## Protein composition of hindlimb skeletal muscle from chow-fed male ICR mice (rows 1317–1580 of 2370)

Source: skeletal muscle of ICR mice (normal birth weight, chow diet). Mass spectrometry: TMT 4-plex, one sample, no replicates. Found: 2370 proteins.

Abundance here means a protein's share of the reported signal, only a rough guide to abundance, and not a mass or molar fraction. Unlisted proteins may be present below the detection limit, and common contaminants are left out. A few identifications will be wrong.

| Gene | Name | Share (ppm) |
| --- | --- | --- |
| Nfs1 | Cysteine desulfurase | 94 |
| Rpl36a | Large ribosomal subunit protein eL42 | 94 |
| Tmco1 | Calcium load-activated calcium channel | 93 |
| Emc7 | Endoplasmic reticulum membrane protein complex subunit 7 | 93 |
| Chordc1 | Cysteine and histidine-rich domain-containing protein 1 | 93 |
| Ubfd1 | Ubiquitin domain-containing protein UBFD1 | 93 |
| Eef1d | Elongation factor 1-delta | 93 |
| Adck1 | AarF domain-containing protein kinase 1 | 93 |
| Spryd4 | SPRY domain-containing protein 4 | 92 |
| Impdh2 | Inosine-5'-monophosphate dehydrogenase 2 | 92 |
| Cfb | Complement factor B | 92 |
| Snrpa | U1 small nuclear ribonucleoprotein A | 92 |
| Arpc5 | Actin-related protein 2/3 complex subunit 5 | 92 |
| Gadd45gip1 | Large ribosomal subunit protein mL64 | 92 |
| Rpl14 | Large ribosomal subunit protein eL14 | 91 |
| Set | Protein SET | 91 |
| Dnph1 | 5-hydroxymethyl-dUMP N-hydrolase | 91 |
| Slc2a4 | Solute carrier family 2, facilitated glucose transporter member 4 | 91 |
| Lancl1 | Glutathione S-transferase LANCL1 | 91 |
| Camk2a | Calcium/calmodulin-dependent protein kinase type II subunit alpha | 91 |
| Atp5mf | ATP synthase F(0) complex subunit f, mitochondrial | 91 |
| Pxdn | Peroxidasin homolog | 90 |
| Timm9 | Mitochondrial import inner membrane translocase subunit Tim9 | 90 |
| Rabggtb | Geranylgeranyl transferase type-2 subunit beta | 90 |
| Aspscr1 | Tether containing UBX domain for GLUT4 | 90 |
| Col14a1 | Collagen alpha-1(XIV) chain | 90 |
| Uchl1 | Ubiquitin carboxyl-terminal hydrolase isozyme L1 | 89 |
| Tbrg4 | FAST kinase domain-containing protein 4 | 89 |
| Myh9 | Myosin-9 | 89 |
| Pabpc1 | Polyadenylate-binding protein 1 | 89 |
| Bckdha | 2-oxoisovalerate dehydrogenase subunit alpha, mitochondrial | 89 |
| Mocs2 | Molybdopterin synthase sulfur carrier subunit | 89 |
| Aspa | Aspartoacylase | 89 |
| Rap1b | Ras-related protein Rap-1b | 88 |
| Echdc3 | Enoyl-CoA hydratase domain-containing protein 3, mitochondrial | 88 |
| Lpin1 | Phosphatidate phosphatase LPIN1 | 88 |
| Tpd52l2 | Tumor protein D54 | 88 |
| Trim54 | Tripartite motif-containing protein 54 | 88 |
| Arpc3 | Actin-related protein 2/3 complex subunit 3 | 88 |
| Aktip | AKT-interacting protein | 88 |
| Ilf3 | Interleukin enhancer-binding factor 3 | 88 |
| Atp5mg | ATP synthase F(0) complex subunit g, mitochondrial | 88 |
| Npepl1 | Probable aminopeptidase NPEPL1 | 88 |
| Tmem43 | Transmembrane protein 43 | 88 |
| Cyb5a | Cytochrome b5 | 88 |
| Eno2 | Gamma-enolase | 88 |
| Usp24 | Ubiquitin carboxyl-terminal hydrolase 24 | 87 |
| Copb1 | Coatomer subunit beta | 87 |
| Ralb | Ras-related protein Ral-B | 87 |
| Prkar2b | cAMP-dependent protein kinase type II-beta regulatory subunit | 87 |
| H1-4 | Histone H1.4 | 87 |
| Ppp1ca | Serine/threonine-protein phosphatase PP1-alpha catalytic subunit | 87 |
| Pcyt2 | Ethanolamine-phosphate cytidylyltransferase | 86 |
| Acaca | Acetyl-CoA carboxylase 1 | 86 |
| Hsd17b8 | (3R)-3-hydroxyacyl-CoA dehydrogenase | 86 |
| Rps28 | Small ribosomal subunit protein eS28 | 86 |
| Ufm1 | Ubiquitin-fold modifier 1 | 86 |
| Ssbp1 | Single-stranded DNA-binding protein, mitochondrial | 86 |
| Armt1 | Damage-control phosphatase ARMT1 | 86 |
| Coa7 | Cytochrome c oxidase assembly factor 7 | 86 |
| Thtpa | Thiamine-triphosphatase | 86 |
| Mcu | Calcium uniporter protein, mitochondrial | 86 |
| Ddx6 | Probable ATP-dependent RNA helicase DDX6 | 86 |
| Spart | Spartin | 86 |
| Cilp | Cartilage intermediate layer protein 1 | 86 |
| Otub1 | Ubiquitin thioesterase OTUB1 | 85 |
| Mtx1 | Metaxin-1 | 85 |
| Myo18a | Unconventional myosin-XVIIIa | 85 |
| Grpel1 | GrpE protein homolog 1, mitochondrial | 85 |
| Blmh | Bleomycin hydrolase | 85 |
| Ociad2 | OCIA domain-containing protein 2 | 85 |
| Eif3e | Eukaryotic translation initiation factor 3 subunit E | 85 |
| Prkca | Protein kinase C alpha type | 84 |
| Add3 | Gamma-adducin | 84 |
| Mrps35 | Small ribosomal subunit protein mS35 | 84 |
| Odr4 | Protein odr-4 homolog | 84 |
| Col4a2 | Collagen alpha-2(IV) chain | 84 |
| Rhog | Rho-related GTP-binding protein RhoG | 84 |
| Acp6 | Lysophosphatidic acid phosphatase type 6 | 84 |
| Rnf114 | E3 ubiquitin-protein ligase RNF114 | 84 |
| Arcn1 | Coatomer subunit delta | 83 |
| Nptn | Neuroplastin | 83 |
| Eif1b/Eif1 | Eukaryotic translation initiation factor 1b | 83 |
| Psmb3 | Proteasome subunit beta type-3 | 83 |
| C1qbp | Complement component 1 Q subcomponent-binding protein, mitochondrial | 83 |
| Pygb | Glycogen phosphorylase, brain form | 83 |
| Enpp4 | Bis(5'-adenosyl)-triphosphatase enpp4 | 83 |
| Hnrnpm | Heterogeneous nuclear ribonucleoprotein M | 83 |
| Rps15a | Small ribosomal subunit protein uS8 | 83 |
| Tom1 | Target of Myb1 membrane trafficking protein | 83 |
| Prpf8 | Pre-mRNA-processing-splicing factor 8 | 83 |
| Cuedc2 | CUE domain-containing protein 2 | 82 |
| Slc4a1 | Band 3 anion transport protein | 82 |
| Apobec2 | C->U-editing enzyme APOBEC-2 | 82 |
| Lyrm4 | LYR motif-containing protein 4 | 82 |
| Fmod | Fibromodulin | 82 |
| Fam210a | Protein FAM210A | 82 |
| Serpina6 | Corticosteroid-binding globulin | 82 |
| Rps15 | Small ribosomal subunit protein uS19 | 82 |
| Sri | Sorcin | 82 |
| Ppil1 | Peptidyl-prolyl cis-trans isomerase-like 1 | 81 |
| Shmt1 | Serine hydroxymethyltransferase, cytosolic | 81 |
| Ank2 | Ankyrin-2 | 81 |
| Mtch2 | Mitochondrial carrier homolog 2 | 81 |
| Dnajc3 | DnaJ homolog subfamily C member 3 | 81 |
| Ppfibp1 | Liprin-beta-1 | 81 |
| Ubxn1 | UBX domain-containing protein 1 | 81 |
| Eif6 | Eukaryotic translation initiation factor 6 | 81 |
| Rpn2 | Dolichyl-diphosphooligosaccharide--protein glycosyltransferase subunit 2 | 81 |
| Rpl30 | Large ribosomal subunit protein eL30 | 81 |
| Camk1/Camk1d | Calcium/calmodulin-dependent protein kinase type 1 | 80 |
| Atp5me | ATP synthase F(0) complex subunit e, mitochondrial | 80 |
| Khk | Ketohexokinase | 80 |
| Marcks | Myristoylated alanine-rich C-kinase substrate | 80 |
| Ccdc43 | Coiled-coil domain-containing protein 43 | 80 |
| Ndufaf1 | Complex I intermediate-associated protein 30, mitochondrial | 80 |
| Hdhd5 | Haloacid dehalogenase-like hydrolase domain-containing 5 | 80 |
| Cbr4 | 3-oxoacyl-[acyl-carrier-protein] reductase | 80 |
| Epn1 | Epsin-1 | 80 |
| Cand1 | Cullin-associated NEDD8-dissociated protein 1 | 79 |
| Slc41a3 | Solute carrier family 41 member 3 | 79 |
| H3-3a/H3c2/H3c1/… | Histone H3.3 | 79 |
| Psmd9 | 26S proteasome non-ATPase regulatory subunit 9 | 79 |
| Cav3 | Caveolin-3 | 79 |
| Pgm5 | Phosphoglucomutase-like protein 5 | 79 |
| Hexb | Beta-hexosaminidase subunit beta | 79 |
| Timmdc1 | Complex I assembly factor TIMMDC1, mitochondrial | 79 |
| Tbca | Tubulin-specific chaperone A | 78 |
| Dnaja3 | DnaJ homolog subfamily A member 3, mitochondrial | 78 |
| Eif5 | Eukaryotic translation initiation factor 5 | 78 |
| Acot9/Acot10 | Acyl-coenzyme A thioesterase 9, mitochondrial | 78 |
| Ighg1 | Ig gamma-1 chain C region secreted form | 78 |
| Dnajc5 | DnaJ homolog subfamily C member 5 | 78 |
| Phykpl | 5-phosphohydroxy-L-lysine phospho-lyase | 78 |
| Erbin | Erbin | 78 |
| Tacc2 | Transforming acidic coiled-coil-containing protein 2 | 78 |
| Napa | Alpha-soluble NSF attachment protein | 78 |
| Tollip | Toll-interacting protein | 78 |
| Kpna1 | Importin subunit alpha-5 | 77 |
| Mrps15 | Small ribosomal subunit protein uS15m | 77 |
| Sco2 | Protein SCO2 homolog, mitochondrial | 77 |
| Itga6 | Integrin alpha-6 | 77 |
| Hnrnpa1 | Heterogeneous nuclear ribonucleoprotein A1 | 77 |
| Ahcyl1 | S-adenosylhomocysteine hydrolase-like protein 1 | 77 |
| Man2a2 | Alpha-mannosidase 2x | 77 |
| Tppp | Tubulin polymerization-promoting protein | 77 |
| Egfr | Epidermal growth factor receptor | 77 |
| Mtx2 | Metaxin-2 | 77 |
| Lipe | Hormone-sensitive lipase | 76 |
| Aprt | Adenine phosphoribosyltransferase | 76 |
| Steap3 | Metalloreductase STEAP3 | 76 |
| Ubxn6 | UBX domain-containing protein 6 | 76 |
| Comt | Catechol O-methyltransferase | 75 |
| Cryl1 | Lambda-crystallin homolog | 75 |
| Hrg | Histidine-rich glycoprotein | 75 |
| Uap1l1 | UDP-N-acetylhexosamine pyrophosphorylase-like protein 1 | 75 |
| Eif4e3 | Eukaryotic translation initiation factor 4E type 3 | 75 |
| Mrrf | Ribosome-recycling factor, mitochondrial | 75 |
| Gsk3a | Glycogen synthase kinase-3 alpha | 75 |
| Ighm | Immunoglobulin heavy constant mu | 75 |
| Reep1 | Receptor expression-enhancing protein 1 | 75 |
| Rpl32 | Large ribosomal subunit protein eL32 | 75 |
| Twf2 | Twinfilin-2 | 74 |
| Tmem143 | Transmembrane protein 143 | 74 |
| Dusp13a | Dual specificity protein phosphatase 13A | 74 |
| Nt5dc3 | 5'-nucleotidase domain-containing protein 3 | 74 |
| Rhoc | Rho-related GTP-binding protein RhoC | 74 |
| Arfgap2 | ADP-ribosylation factor GTPase-activating protein 2 | 74 |
| Arih1 | E3 ubiquitin-protein ligase ARIH1 | 74 |
| Sbk2 | Serine/threonine-protein kinase SBK2 | 74 |
| Ssr1 | Translocon-associated protein subunit alpha | 74 |
| Cyp27a1 | Sterol 26-hydroxylase, mitochondrial | 73 |
| Mybbp1a | Myb-binding protein 1A | 73 |
| Eif2a | Eukaryotic translation initiation factor 2A | 73 |
| Rpl9 | Large ribosomal subunit protein uL6 | 73 |
| Kctd12 | BTB/POZ domain-containing protein KCTD12 | 73 |
| Arl8a | ADP-ribosylation factor-like protein 8A | 73 |
| Flot2 | Flotillin-2 | 73 |
| Ptgr3 | Prostaglandin reductase-3 | 73 |
| Capzb | F-actin-capping protein subunit beta | 73 |
| Alkbh3 | Alpha-ketoglutarate-dependent dioxygenase alkB homolog 3 | 72 |
| Ufl1 | E3 UFM1-protein ligase 1 | 72 |
| Rexo2 | Oligoribonuclease, mitochondrial | 72 |
| Rheb | GTP-binding protein Rheb | 72 |
| Timm8a1/Timm8a2 | Mitochondrial import inner membrane translocase subunit Tim8 A | 72 |
| Ptges2 | Prostaglandin E synthase 2 | 71 |
| Bdh1 | D-beta-hydroxybutyrate dehydrogenase, mitochondrial | 71 |
| Fitm1 | Fat storage-inducing transmembrane protein 1 | 71 |
| Cyb5d2 | Neuferricin | 71 |
| Bpnt2 | Golgi-resident adenosine 3',5'-bisphosphate 3'-phosphatase | 71 |
| Actg1/Actb | Actin, cytoplasmic 2 | 71 |
| Clic1 | Chloride intracellular channel protein 1 | 71 |
| Eif2b1 | Translation initiation factor eIF2B subunit alpha | 71 |
| Arhgap17/Arhgap44 | Rho GTPase-activating protein 17 | 71 |
| Psmd5 | 26S proteasome non-ATPase regulatory subunit 5 | 71 |
| Rps13 | Small ribosomal subunit protein uS15 | 71 |
| Copg1 | Coatomer subunit gamma-1 | 71 |
| Itga7 | Integrin alpha-7 | 70 |
| Emc2 | ER membrane protein complex subunit 2 | 70 |
| Ceacam10 | Cell adhesion molecule CEACAM10 | 70 |
| Carm1 | Histone-arginine methyltransferase CARM1 | 70 |
| Hpcal1/Ncald/Hpca | Hippocalcin-like protein 1 | 70 |
| Itih4 | Inter alpha-trypsin inhibitor, heavy chain 4 | 70 |
| Serpina1d | Alpha-1-antitrypsin 1-4 | 69 |
| Kif1b/Kif1a | Kinesin-like protein KIF1B | 69 |
| Rdh14 | Retinol dehydrogenase 14 | 69 |
| Fabp1 | Fatty acid-binding protein, liver | 69 |
| Fam136a | Protein FAM136A | 69 |
| Pam16 | Mitochondrial import inner membrane translocase subunit TIM16 | 69 |
| Fxn | Frataxin, mitochondrial | 69 |
| Vps25 | Vacuolar protein-sorting-associated protein 25 | 68 |
| Fscn1 | Fascin | 68 |
| Afg1l | AFG1-like ATPase | 68 |
| Eif5b | Eukaryotic translation initiation factor 5B | 68 |
| Oxsm | 3-oxoacyl-[acyl-carrier-protein] synthase, mitochondrial | 68 |
| Mrpl1 | Large ribosomal subunit protein uL1m | 68 |
| Ssb | Lupus La protein homolog | 68 |
| Alad | Delta-aminolevulinic acid dehydratase | 68 |
| C9 | Complement component C9 | 68 |
| Dnajc7 | DnaJ homolog subfamily C member 7 | 68 |
| Cbx3 | Chromobox protein homolog 3 | 68 |
| Naa15 | N-alpha-acetyltransferase 15, NatA auxiliary subunit | 68 |
| Mrps30 | Large ribosomal subunit protein mL65 | 68 |
| Chmp5 | Charged multivesicular body protein 5 | 68 |
| Rpl12 | Large ribosomal subunit protein uL11 | 67 |
| Golga4 | Golgin subfamily A member 4 | 67 |
| Mipep | Mitochondrial intermediate peptidase | 67 |
| Tor1aip1 | Torsin-1A-interacting protein 1 | 67 |
| Sumo1 | Small ubiquitin-related modifier 1 | 67 |
| Klhl31 | Kelch-like protein 31 | 67 |
| Derl1 | Derlin-1 | 67 |
| Ube2h | Ubiquitin-conjugating enzyme E2 H | 67 |
| Hspb3 | Heat shock protein beta-3 | 67 |
| Vps13c | Intermembrane lipid transfer protein VPS13C | 67 |
| Tubb5 | Tubulin beta-5 chain | 67 |
| Gstt1 | Glutathione S-transferase theta-1 | 67 |
| Ogt | UDP-N-acetylglucosamine--peptide N-acetylglucosaminyltransferase 110 kDa subunit | 67 |
| Bles03 | UPF0696 protein C11orf68 homolog | 67 |
| Pgrmc1 | Membrane-associated progesterone receptor component 1 | 67 |
| Inmt | Indolethylamine N-methyltransferase | 67 |
| Hras | GTPase HRas | 67 |
| Pygl | Glycogen phosphorylase, liver form | 66 |
| Ubl4a | Ubiquitin-like protein 4A | 66 |
| Gda | Guanine deaminase | 66 |
| Kera | Keratocan | 66 |
| Eif3k | Eukaryotic translation initiation factor 3 subunit K | 66 |
| Slirp | SRA stem-loop-interacting RNA-binding protein, mitochondrial | 66 |
| Nln | Neurolysin, mitochondrial | 66 |
| Nif3l1 | NIF3-like protein 1 | 66 |
| Rps23 | Small ribosomal subunit protein uS12 | 65 |
| Pnp | Purine nucleoside phosphorylase | 65 |
| Thnsl2 | Threonine synthase-like 2 | 65 |
| Cfh | Complement factor H | 65 |
| Elavl1 | ELAV-like protein 1 | 65 |
| Ccdc25 | Coiled-coil domain-containing protein 25 | 65 |
| Ttc27 | Tetratricopeptide repeat protein 27 | 65 |
| Mrpl41 | Large ribosomal subunit protein mL41 | 65 |
| Sh3glb2 | Endophilin-B2 | 65 |
| Hebp1 | Heme-binding protein 1 | 65 |
| Wnk1 | Serine/threonine-protein kinase WNK1 | 65 |
| Dym | Dymeclin | 65 |
| Itih2 | Inter-alpha-trypsin inhibitor heavy chain H2 | 65 |
| Dpp9 | Dipeptidyl peptidase 9 | 65 |
| Atpaf1 | ATP synthase mitochondrial F1 complex assembly factor 1 | 65 |